Title: GSTF12 Glutathione S-transferase F12, Arabidopsis thaliana

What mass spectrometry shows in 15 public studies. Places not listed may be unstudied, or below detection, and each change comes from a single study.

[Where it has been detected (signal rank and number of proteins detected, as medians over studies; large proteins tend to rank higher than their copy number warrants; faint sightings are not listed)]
* leaf — #1500 of 2700 (4 studies, 1200 to 1600)
* seedling — #2600 of 6100 (3 studies, 2300 to 2800)
* seed — #4200 of 7800 (1 study)
* whole plant — #4600 of 8400 (2 studies, 4000 to 5200)

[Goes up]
* rosette leaves of 7-week-old Arabidopsis thaliana Col-0 plants grown in short days | gnat7 knockout vs wild type | 1.7x (n=4)
* 3-day-old Arabidopsis thaliana seedlings | bpg2 mutant with heterozygous uS10c deletion vs wild type | 2.3x (n=3)
* seedlings of Arabidopsis thaliana Col-0 | 150 mM NaCl for 2 days vs untreated, in Col-0 | quantified only in Col-0 salt (n=3)
* 12-day-old Arabidopsis thaliana seedlings | snap33-1 mutant vs wild type | 2.2x (n=3)
* shoots of 15-day-old Arabidopsis thaliana seedlings | ctu2 mutant vs wild type | 1.9x (n=6)
* shoots of 14-day-old Arabidopsis thaliana seedlings grown on MS Gelzan plates | proUBQ10::sfGFP-MfnG (OMY-producing) vs wild type | 3.5x (n=3)
* Arabidopsis thaliana Col-0 plants | nitrogen starvation vs control with nitrogen | 3.1x (n=4)
* Arabidopsis thaliana plants | nitrogen starvation vs control with nitrogen, in atg5 knockout | 7.4x (n=4)
* Arabidopsis thaliana plants | nitrogen starvation vs control with nitrogen, in atg7 knockout | 4.2x (n=4)
* Arabidopsis thaliana plants | nitrogen starvation vs control with nitrogen, in atg8 nine-gene mutant | 8.6x (n=4)

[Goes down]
* Arabidopsis thaliana Col-0 plants | carbon starvation vs control with carbon | 2.8x (n=4)